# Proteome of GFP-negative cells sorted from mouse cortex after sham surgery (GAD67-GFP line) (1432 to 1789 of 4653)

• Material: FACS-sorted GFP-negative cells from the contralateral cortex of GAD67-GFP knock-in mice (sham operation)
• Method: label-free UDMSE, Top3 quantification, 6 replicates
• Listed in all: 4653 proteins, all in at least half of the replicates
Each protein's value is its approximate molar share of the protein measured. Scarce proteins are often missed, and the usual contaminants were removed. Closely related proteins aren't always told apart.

gene_name	share (%)	seen_in
Ak1	0.018	6/6
Slit3	0.018	6/6
Vps16	0.018	6/6
Ctnnd2	0.018	6/6
Sap18	0.018	6/6
Nup54	0.018	6/6
Pkhd1l1	0.018	6/6
Ppp1r14a	0.018	6/6
Ndufa7	0.018	6/6
Tubgcp6	0.018	6/6
Med13l	0.018	6/6
Isyna1	0.018	6/6
Sfxn5	0.018	6/6
Pgk2	0.018	6/6
Cd180	0.018	6/6
Ccdc175	0.018	6/6
Sytl2	0.018	6/6
Dnah12	0.018	6/6
Sun2	0.018	6/6
Sparc	0.018	6/6
Mesd	0.018	6/6
Prpf8	0.018	6/6
Ptpn6	0.018	6/6
Ndufs7	0.018	6/6
Zan	0.018	6/6
Wasf2	0.018	6/6
Lama3	0.018	6/6
Pes1	0.018	6/6
Eif3d	0.018	6/6
Myo1e	0.018	6/6
Mapk1	0.018	6/6
Pld4	0.018	6/6
Iqgap2	0.018	6/6
Dctn1	0.018	6/6
Usp54	0.018	6/6
Kpna4	0.018	6/6
Tmx3	0.018	6/6
Eif1	0.018	6/6
Dusp3	0.018	6/6
Uba1y	0.018	6/6
Ttc38	0.018	6/6
Ctnnb1	0.018	6/6
Champ1	0.018	6/6
Pls3	0.018	6/6
Nudt3	0.018	6/6
Eci1	0.018	6/6
Cpne3	0.018	6/6
Cisd1	0.018	6/6
Rac1	0.018	6/6
Snx5	0.018	6/6
Eif3c	0.018	6/6
Clip2	0.018	6/6
Dido1	0.018	6/6
Snx2	0.018	6/6
Mtcl3	0.018	5/6
Cpt2	0.018	6/6
Tagln3	0.018	6/6
Thop1	0.018	6/6
Selenof	0.018	6/6
Cope	0.018	6/6
Pycr2	0.018	6/6
Galnt7	0.018	6/6
Atp9a	0.018	5/6
Xirp2	0.018	4/6
Macf1	0.018	6/6
Sh3tc2	0.018	6/6
Camk2d	0.018	6/6
Dock5	0.018	6/6
Psmb6	0.018	6/6
Rbm4	0.018	6/6
Rbsn	0.018	6/6
Rock2	0.018	6/6
Tex15	0.018	6/6
Endod1	0.018	6/6
Mttp	0.017	6/6
Srp14	0.017	6/6
Sfxn1	0.017	6/6
Clint1	0.017	6/6
Engase	0.017	6/6
Apc	0.017	5/6
Psma5	0.017	6/6
Pgm2	0.017	6/6
Afg3l2	0.017	6/6
Eif4a2	0.017	6/6
Nln	0.017	6/6
Slc4a4	0.017	6/6
Myof	0.017	6/6
Rfx5	0.017	6/6
Trim9	0.017	6/6
Spr	0.017	6/6
Agpat4	0.017	6/6
Fam184b	0.017	6/6
Nipsnap2	0.017	6/6
Rab6a	0.017	6/6
Myh7b	0.017	6/6
Abcf1	0.017	6/6
Scarb2	0.017	6/6
Pdlim5	0.017	6/6
Eps15l1	0.017	6/6
Ppp2ca	0.017	6/6
Hip1	0.017	6/6
Cyc1	0.017	6/6
Atp10d	0.017	6/6
Gm2a	0.017	6/6
Cops4	0.017	6/6
Tra2a	0.017	6/6
Nol9	0.017	6/6
Synj1	0.017	6/6
Rps24	0.017	6/6
Surf4	0.017	6/6
Dnaja1	0.017	6/6
Dnmt3a	0.017	6/6
Gng2	0.017	6/6
Vps37b	0.017	6/6
Cdh23	0.017	6/6
Aass	0.017	6/6
Polr2a	0.017	6/6
Tma7	0.017	6/6
Usp25	0.017	6/6
Cnnm1	0.017	6/6
Oplah	0.017	6/6
Pals1	0.017	6/6
Hacd3	0.017	6/6
Rbm3	0.017	6/6
Wbp11	0.017	6/6
Bcas2	0.017	5/6
Agpat3	0.017	6/6
G6pd2	0.017	6/6
Muc4	0.017	6/6
Fkbp5	0.017	6/6
Ncbp1	0.017	6/6
Pcnx1	0.017	6/6
Isy1	0.017	6/6
Cfap100	0.017	6/6
Polr2d	0.017	6/6
Elmo1	0.017	6/6
Dsg2	0.017	6/6
Ostf1	0.017	6/6
Ik	0.017	6/6
Itgam	0.017	6/6
Comt	0.017	6/6
Helz	0.017	6/6
Impdh2	0.017	6/6
Dhx40	0.017	6/6
Abcf2	0.017	6/6
Ap1m1	0.017	6/6
Ascc3	0.017	6/6
Strap	0.017	6/6
Lama1	0.017	6/6
Emc10	0.017	6/6
Uso1	0.017	6/6
Dock11	0.017	6/6
Lrp2	0.017	6/6
Dhcr7	0.017	6/6
Aldh1l2	0.017	6/6
G6pdx	0.017	6/6
Idi1	0.017	6/6
Rbbp6	0.017	6/6
Tgm2	0.017	6/6
Mta1	0.017	6/6
Calm1	0.017	6/6
Ppp2r1b	0.017	6/6
Psmd5	0.017	6/6
Pbrm1	0.017	6/6
Wdr3	0.017	6/6
Api5	0.017	6/6
Myo1c	0.017	6/6
Timm44	0.017	6/6
Trappc9	0.017	6/6
Mcm8	0.016	6/6
Actr1a	0.016	6/6
Lamc1	0.016	6/6
Pabpn1	0.016	6/6
Myh7	0.016	6/6
Sptb	0.016	6/6
Dpm1	0.016	6/6
Eif4e	0.016	6/6
Col6a6	0.016	6/6
Nsun2	0.016	6/6
Uchl1	0.016	6/6
Rsl1d1	0.016	6/6
Plpp3	0.016	6/6
Nup133	0.016	6/6
Ssrp1	0.016	6/6
Cars1	0.016	6/6
Flii	0.016	6/6
Osbpl11	0.016	6/6
Tfrc	0.016	6/6
Actl6a	0.016	6/6
Prkaca	0.016	6/6
Rbm22	0.016	6/6
Myo1f	0.016	6/6
Ptk2b	0.016	6/6
Rbm4b	0.016	6/6
Sgta	0.016	6/6
Smarcc1	0.016	6/6
Arglu1	0.016	5/6
Pon2	0.016	6/6
Cfl2	0.016	6/6
Napa	0.016	6/6
Ep400	0.016	6/6
Bax	0.016	6/6
Rai1	0.016	6/6
Sar1b	0.016	6/6
Thoc5	0.016	6/6
Kdm5c	0.016	6/6
Csmd1	0.016	6/6
Dbt	0.016	6/6
Nfia	0.016	6/6
Abcd3	0.016	6/6
Yy1	0.016	6/6
Psma2	0.016	6/6
Pds5b	0.016	6/6
Dnpep	0.016	6/6
Cyp51a1	0.016	6/6
Mcur1	0.016	6/6
Sltm	0.016	6/6
Fmnl2	0.016	6/6
Magi3	0.016	6/6
Clu	0.016	6/6
Atxn2l	0.016	6/6
Nmt1	0.016	6/6
Psmd13	0.016	6/6
Dnajc9	0.016	6/6
Abca4	0.016	6/6
Acot7	0.016	6/6
Esam	0.016	6/6
Nadk2	0.016	6/6
Ctbp2	0.016	6/6
Atm	0.016	6/6
Znf512	0.016	6/6
Arf1	0.016	6/6
Mga	0.016	6/6
Pcna	0.016	6/6
Itga1	0.016	6/6
Srrm2	0.016	4/6
Hcfc1	0.016	6/6
Vrk1	0.016	6/6
Prkcb	0.016	6/6
Rad23b	0.016	6/6
Tsga10	0.016	6/6
Cdadc1	0.016	3/6
Ipo5	0.016	6/6
Lactb	0.016	6/6
Sri	0.015	6/6
Copa	0.015	6/6
Aldob	0.015	6/6
Nolc1	0.015	6/6
Brsk2	0.015	5/6
Zranb2	0.015	6/6
Vps26a	0.015	6/6
Slc38a10	0.015	6/6
Mpc1	0.015	6/6
Ppil1	0.015	6/6
Gpd1l	0.015	6/6
Myom3	0.015	6/6
Sra1	0.015	4/6
Fdps	0.015	6/6
Uqcr10	0.015	6/6
Ctnnbl1	0.015	6/6
Bcr	0.015	6/6
Plch1	0.015	6/6
Brwd1	0.015	6/6
Lancl2	0.015	6/6
Emc4	0.015	6/6
Eif3j1	0.015	6/6
Gcsh	0.015	6/6
Ndufs6	0.015	6/6
Gns	0.015	6/6
Raver1	0.015	6/6
Acp1	0.015	6/6
Slc25a1	0.015	6/6
Isoc2a	0.015	6/6
Pip4k2a	0.015	6/6
Phyhipl	0.015	6/6
Znf318	0.015	6/6
Gatad2b	0.015	6/6
Eif3k	0.015	6/6
Setd1b	0.015	6/6
Pik3ap1	0.015	6/6
Lrrc8a	0.015	6/6
Arhgap23	0.015	6/6
Rab5a	0.015	6/6
Htatsf1	0.015	6/6
Rpl38	0.015	6/6
Nup210	0.015	6/6
Fkbp8	0.015	6/6
Cenpe	0.015	6/6
Sugp2	0.015	6/6
Setd2	0.015	6/6
Pou3f3	0.015	6/6
Get4	0.015	6/6
Wars1	0.015	6/6
Kif4	0.015	6/6
Ndufa6	0.015	6/6
Dhx57	0.015	6/6
Pkd1l1	0.015	6/6
Ppp1r8	0.015	6/6
Tanc2	0.015	6/6
Denr	0.015	6/6
Lman1	0.015	6/6
Ppm1g	0.015	6/6
Rp1	0.015	6/6
Khdrbs2	0.015	6/6
Prkar1a	0.015	6/6
Igf2r	0.015	6/6
Ddx24	0.015	6/6
Brd4	0.015	6/6
Cav1	0.015	6/6
Rab3gap1	0.015	6/6
Pprc1	0.015	6/6
Bpnt1	0.015	6/6
Rcor1	0.015	6/6
Polr2b	0.015	6/6
Ahsa1	0.015	6/6
Phf8	0.015	6/6
Pald1	0.015	6/6
Ercc6l	0.015	6/6
Ndufb11	0.015	6/6
Klhl28	0.015	6/6
Ckap4	0.015	6/6
Sccpdh	0.015	6/6
Ppa1	0.015	6/6
Ddx4	0.015	6/6
Gusb	0.015	6/6
Khdrbs3	0.015	6/6
Eif4b	0.015	6/6
Dlat	0.015	6/6
Ugt1a7	0.015	6/6
Ube2m	0.015	6/6
Scrn1	0.015	6/6
Golga2	0.015	6/6
Usp19	0.015	4/6
Thoc2	0.015	6/6
Agtpbp1	0.015	6/6
Ppp1r3a	0.015	6/6
Tkfc	0.015	6/6
Atp2a1	0.015	6/6
Farsb	0.015	6/6
Atp7b	0.015	6/6
Ppm1e	0.015	4/6
Psme2	0.015	6/6
Ttc17	0.015	6/6
Xrcc6	0.015	6/6
Dnajc3	0.015	6/6
Kars1	0.015	6/6
Plekhh2	0.015	6/6
Gng12	0.014	6/6
Scel	0.014	6/6
Tsnax	0.014	6/6
Flnc	0.014	6/6
Prpf38a	0.014	6/6
Dennd10	0.014	6/6
Rab21	0.014	6/6
Adnp	0.014	6/6
Eef1a2	0.014	6/6
Rbm10	0.014	6/6
Mta2	0.014	6/6